Mus musculus Cox7a2 (Cytochrome c oxidase subunit 7A2, mitochondrial) [P48771] (entries 1 to 213 of 427)

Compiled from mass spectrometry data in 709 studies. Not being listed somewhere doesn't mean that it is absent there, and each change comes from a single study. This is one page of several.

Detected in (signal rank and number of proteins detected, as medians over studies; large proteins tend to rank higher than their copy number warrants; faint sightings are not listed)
kidney tubules | no. 58 of 6100 (2 studies, 46 to 71)
splenic red pulp macrophages | no. 65 of 6400 (1 study)
cardiac outflow tract | no. 95 of 6200 (1 study)
large intestine | no. 120 of 7300 (1 study)
intestinal epithelial cells | no. 160 of 7300 (1 study)
hematopoietic progenitor cells | no. 170 of 6600 (1 study)
cerebral microvessels | no. 100 of 2300 (1 study)
hippocampal CA pyramidal cell layer | no. 140 of 3800 (1 study)
muscle-tendon junction | no. 130 of 3400 (1 study)
cone photoreceptors | no. 77 of 1100 (1 study)
gonadal adipose tissue | no. 190 of 6400 (1 study)
dentate gyrus granule cell layer | no. 150 of 3700 (1 study)
hypothalamus | no. 180 of 5000 (8 studies, middle half 120 to 500)
pancreatic epithelial cells | no. 200 of 5400 (1 study)
MIN6 cells | no. 250 of 8300 (1 study)
right ventricle | no. 190 of 4800 (4 studies, 130 to 470)
peritoneal macrophages | no. 260 of 6800 (1 study)
prostate | no. 180 of 3100 (2 studies, 110 to 260)
somatosensory cortex | no. 52 of 250 (1 study)
colon epithelium (Mus musculus with Citrobacter rodentium) | no. 270 of 6300 (1 study)
Hoxb8-derived macrophages | no. 250 of 5100 (2 studies, 65 to 430)
colon contents | no. 20 of 32 (1 study)
small cell lung cancer cells | no. 280 of 5700 (1 study)
cerebellum | no. 220 of 3400 (11 studies, middle half 170 to 380)
hepatocytes | no. 280 of 5300 (4 studies, 160 to 2000)
stomach | no. 340 of 7700 (3 studies, 110 to 570)
left ventricle | no. 280 of 4700 (6 studies, 140 to 1100)
gonadal white adipocytes | no. 380 of 7600 (1 study)
liver-recruited macrophages | no. 300 of 4600 (1 study)
Hoxb8 progenitor cells | no. 310 of 4800 (1 study)
pancreatic cancer cells | no. 380 of 7100 (1 study)
forearm bone | no. 380 of 6400 (1 study)
Purkinje cells | no. 250 of 2600 (1 study)
gastrocnemius muscle | no. 280 of 3100 (6 studies, 220 to 780)
cardiomyocytes | no. 380 of 5500 (3 studies, 220 to 410)
lung adenocarcinoma cells | no. 380 of 5500 (1 study)
microglia | no. 400 of 6000 (9 studies, middle half 210 to 2700)
pancreatic islets | no. 400 of 5500 (5 studies, 240 to 1700)
GT1-7 cells | no. 330 of 3700 (1 study)
quadriceps muscle | no. 300 of 3100 (3 studies, 240 to 1100)
pelvis | no. 430 of 6100 (1 study)
hepatoma cells | no. 530 of 8600 (1 study)
calvaria | no. 380 of 4600 (1 study)
astrocytes | no. 480 of 6800 (2 studies, 100 to 850)
kidney | no. 420 of 5100 (27 studies, middle half 130 to 870)
jejunum | no. 440 of 5400 (3 studies, 270 to 1400)
colon | no. 420 of 4800 (7 studies, 200 to 850)
mixed forebrain culture | no. 350 of 3300 (1 study)
colon epithelial cells | no. 470 of 5800 (4 studies, 320 to 940)
Paneth cells | no. 430 of 4600 (1 study)
spinal cord | no. 360 of 3300 (5 studies, 170 to 980)
brown adipose tissue | no. 430 of 4300 (11 studies, middle half 300 to 880)
motor cortex | no. 300 of 2100 (1 study)
macrophages | no. 500 of 5500 (2 studies, 450 to 550)
type II pneumocytes | no. 270 of 1600 (1 study)
caudate putamen | no. 260 of 1500 (1 study)
cerebral cortex | no. 480 of 4800 (14 studies, middle half 300 to 1600)
bone marrow-derived macrophages (Mus musculus with Mycobacterium avium) | no. 320 of 2100 (1 study)
heart | no. 410 of 3400 (33 studies, middle half 270 to 630)
RAW264.7 cells | no. 500 of 4900 (3 studies, 440 to 1200)
ventral mesencephalon | no. 280 of 1500 (1 study)
intestinal smooth muscle | no. 230 of 960 (1 study)
soleus muscle | no. 390 of 2700 (7 studies, 220 to 3000)
skeletal muscle fibers | no. 260 of 1200 (2 studies, 180 to 340)
right atrium | no. 550 of 5500 (2 studies, 300 to 810)
Paneth cells (Mus musculus with Salmonella enterica) | no. 510 of 4600 (1 study)
skeletal muscle | no. 450 of 3500 (14 studies, middle half 250 to 570)
brain endothelial cells | no. 550 of 4900 (4 studies, 180 to 920)
brain | no. 570 of 5200 (38 studies, middle half 300 to 1100)
cortex | no. 410 of 2500 (5 studies, 190 to 810)
aorta | no. 490 of 3600 (5 studies, 430 to 550)
cortical projection neurons | no. 310 of 1400 (1 study)
left atrium | no. 620 of 5300 (2 studies, 300 to 940)
pluripotent stem cells | no. 720 of 7000 (1 study)
colon (Mus musculus with Citrobacter rodentium) | no. 590 of 4700 (1 study)
Hoxb8-derived neutrophils | no. 540 of 3900 (1 study)
femur | no. 530 of 3700 (2 studies, 450 to 610)
hippocampus | no. 560 of 4000 (41 studies, middle half 310 to 910)
glomeruli | no. 870 of 9700 (1 study)
medial forebrain bundle | no. 340 of 1500 (1 study)
primary hepatocytes | no. 630 of 4900 (2 studies, 140 to 1100)
intestine | no. 700 of 6000 (4 studies, 100 to 1400)
colon enterocytes | no. 350 of 1500 (1 study)
pancreas | no. 760 of 7000 (3 studies, 110 to 890)
γδT17 cells | no. 710 of 6100 (1 study)
bone marrow | no. 610 of 4400 (4 studies, 350 to 2300)
monocytic MDSCs | no. 410 of 1900 (1 study)
peritoneal exudate cells | no. 650 of 4700 (1 study)
intestinal villus | no. 300 of 1000 (1 study)
Hepa 1-6 cells | no. 750 of 6100 (2 studies, 91 to 1400)
cortical neurons | no. 720 of 5500 (7 studies, 250 to 4900)
thalamus | no. 700 of 5200 (2 studies, 260 to 1100)
liver | no. 680 of 4800 (83 studies, middle half 340 to 1300)
tibialis anterior muscle | no. 430 of 1900 (2 studies, 250 to 620)
rod photoreceptors | no. 320 of 1100 (1 study)
striatum | no. 670 of 4600 (8 studies, middle half 510 to 980)
embryonic cerebral cortex | no. 790 of 6200 (2 studies, 400 to 1200)
colon absorptive progenitor cells | no. 420 of 1600 (1 study)
medial prefrontal cortex | no. 500 of 2400 (1 study)
1-cell embryo | no. 520 of 2500 (1 study)
round spermatids | no. 820 of 6100 (2 studies, 380 to 1300)
oocytes | no. 390 of 1400 (4 studies, 82 to 620)
tendon | no. 580 of 3000 (2 studies, 210 to 940)
glomerulus | no. 690 of 4200 (5 studies, 310 to 2500)
calvarial osteoblasts | no. 750 of 4800 (1 study)
circle of Willis | no. 690 of 4000 (1 study)
bone marrow-derived dendritic cells | no. 590 of 2900 (2 studies, 570 to 600)
embryonic heart ventricle | no. 240 of 500 (1 study)
colon crypt stem cells | no. 440 of 1600 (1 study)
triceps brachii muscle | no. 500 of 2000 (1 study)
granulosa cells | no. 630 of 3200 (1 study)
Y1 cells | no. 650 of 3400 (1 study)
ovary | no. 930 of 6900 (2 studies, 520 to 1300)
corpus callosum | no. 800 of 5100 (2 studies, 590 to 1000)
2-cell embryo | no. 530 of 2200 (1 study)
skin | no. 590 of 2700 (3 studies, 570 to 1800)
subcutaneous white adipose tissue | no. 900 of 6100 (3 studies, 180 to 970)
thymus | no. 1000 of 7900 (2 studies, 550 to 1500)
testis | no. 830 of 5100 (6 studies, 270 to 2900)
heart infarct border zone | no. 620 of 2900 (1 study)
lung | no. 900 of 6000 (14 studies, middle half 570 to 1500)
dentate gyrus | no. 730 of 3800 (2 studies, 560 to 910)
peritoneal mast cells | no. 830 of 4700 (1 study)
gonadal white adipose tissue | no. 390 of 1000 (1 study)
full-grown oocytes | no. 690 of 3200 (2 studies, 470 to 910)
cortical cultures (Mus musculus with Human alphaherpesvirus 1) | no. 790 of 4100 (1 study)
hippocampal neurons | no. 1100 of 8000 (1 study)
dorsal root ganglion | no. 1100 of 7900 (3 studies, 970 to 2000)
mast cells | no. 1000 of 6600 (1 study)
intestinal organoids | no. 860 of 4600 (3 studies, 790 to 940)
bone marrow-derived dendritic cells (Mus musculus with Murine coronavirus) | no. 650 of 2600 (1 study)
suprachiasmatic nucleus | no. 520 of 1500 (1 study)
retina | no. 900 of 4500 (12 studies, middle half 580 to 2400)
cecum | no. 890 of 4200 (1 study)
spleen | no. 1200 of 7500 (9 studies, middle half 520 to 1900)
epididymal white adipose tissue | no. 1100 of 6200 (3 studies, 810 to 1300)
adipose tissue | no. 1200 of 6500 (1 study)
Hoxb8-FL cells | no. 780 of 2600 (1 study)
feces | no. 480 of 990 (1 study)
cortico-hippocampal neurons | no. 960 of 3800 (1 study)
preCFU-E bone marrow progenitors | no. 1000 of 4400 (1 study)
blood progenitor cells | no. 1400 of 8300 (1 study)
fibroblasts | no. 1300 of 6400 (2 studies)
small intestine epithelium | no. 1100 of 4200 (2 studies, 130 to 2000)
CD8+ T cells | no. 1300 of 6100 (10 studies, middle half 1100 to 1400)
AML cells | no. 1200 of 5600 (1 study)
back skin | no. 980 of 3600 (1 study)
intestinal dendritic cells | no. 390 of 580 (1 study)
colonic mucus | no. 640 of 1500 (1 study)
frontal cortex | no. 880 of 2800 (2 studies, 310 to 1400)
fetal liver HSPCs | no. 1000 of 3800 (1 study)
heart left ventricle | no. 1000 of 3500 (6 studies, 320 to 3100)
BV-2 cells | no. 1300 of 6100 (4 studies, 1200 to 2000)
ventral tegmental area | no. 960 of 3200 (1 study)
Ba/F3 cells | no. 1200 of 5300 (2 studies, 870 to 1600)
kidney cortex | no. 720 of 1800 (1 study)
CLU177 cells | no. 1100 of 4100 (1 study)
C2C12 myotubes | no. 1300 of 5400 (2 studies, 1000 to 1500)
NCU10K cells | no. 1000 of 3600 (1 study)
intestinal crypt (Paneth cell-enriched) | no. 550 of 1000 (1 study)
E0771 cells | no. 1400 of 6000 (1 study)
preMegE bone marrow progenitors | no. 1100 of 4200 (1 study)
small intestine | no. 1400 of 6000 (2 studies, 360 to 2400)
nucleus accumbens | no. 700 of 1500 (3 studies, 270 to 990)
submandibular gland | no. 1100 of 3900 (1 study)
blastocyst | no. 1200 of 4300 (4 studies, 450 to 3900)
cultured hippocampal neurons | no. 1200 of 4400 (1 study)
activated splenocytes | no. 1300 of 5000 (1 study)
hematopoietic stem cells | no. 720 of 1500 (3 studies, 150 to 750)
pericytes | no. 1300 of 5000 (1 study)
prefrontal cortex | no. 1400 of 5600 (4 studies, 1300 to 2900)
bone marrow inflammatory monocytes | no. 1500 of 6700 (1 study)
brainstem | no. 1100 of 3300 (1 study)
Pfa1 cells | no. 1200 of 4100 (1 study)
neural stem cells | no. 1200 of 4000 (3 studies, 560 to 2300)
cortical cultures | no. 1200 of 4200 (1 study)
NIH-3T3 cells | no. 1600 of 6800 (3 studies, 970 to 3300)
T cells | no. 1500 of 6100 (3 studies, 1400 to 3100)
neural retina | no. 1500 of 6200 (2 studies, 450 to 2600)
spermatogonia | no. 1700 of 7300 (1 study)
embryonic fibroblasts | no. 1400 of 5500 (19 studies, middle half 860 to 2800)
head | no. 1500 of 5800 (1 study)
bone marrow neutrophils | no. 1200 of 3700 (2 studies, 460 to 1900)
osteoclasts | no. 1200 of 3400 (1 study)
CD4+ T cells | no. 1700 of 6600 (8 studies, middle half 960 to 3200)
muscle | no. 1200 of 3500 (1 study)
TtT/GF cells | no. 920 of 2000 (1 study)
sperm | no. 1400 of 4200 (3 studies, 58 to 1600)
embryonic stem cells | no. 1500 of 4900 (22 studies, middle half 1200 to 2100)
pancreatic beta cells | no. 1100 of 2700 (2 studies, 540 to 1700)
gastruloids | no. 1500 of 5000 (1 study)
bEnd.3 cells | no. 1600 of 5300 (2 studies, 1100 to 2000)
subcutaneous adipose tissue | no. 1700 of 6200 (2 studies, 1200 to 2200)
blood basophils | no. 1300 of 3700 (1 study)
3T3-L1 adipocytes | no. 1200 of 3000 (1 study)
immortalized bone marrow-derived macrophages | no. 1400 of 3900 (4 studies, 840 to 2700)
AML12 cells | no. 1400 of 4100 (3 studies, 990 to 4400)
primary myoblasts | no. 1600 of 5000 (2 studies, 1200 to 1900)
spleen T cells | no. 1300 of 3300 (1 study)
lung neutrophils | no. 1400 of 3800 (1 study)
mIMCD-3 cells | no. 1600 of 5100 (2 studies, 660 to 2500)
diaphragm | no. 1800 of 6100 (1 study)
pancreatic ductal adenocarcinoma xenograft (Homo sapiens with Mus musculus) | no. 1200 of 2800 (1 study)
embryo | no. 1700 of 5400 (2 studies, 1100 to 2300)
spermatocytes | no. 1900 of 7000 (1 study)
kidney medullary cells | no. 1500 of 4200 (1 study)
splenic CD4+ T cells | no. 970 of 1700 (1 study)
cardiac endothelial cells | no. 1200 of 2100 (1 study)
spinal cord macrophages | no. 2300 of 8400 (1 study)
saliva | no. 1300 of 2700 (1 study)
gastric epithelial cells | no. 1700 of 4400 (1 study)
IMG microglial cells | no. 2200 of 7700 (2 studies, 1200 to 3300)
visceral adipose tissue | no. 2000 of 6300 (2 studies, 1600 to 2400)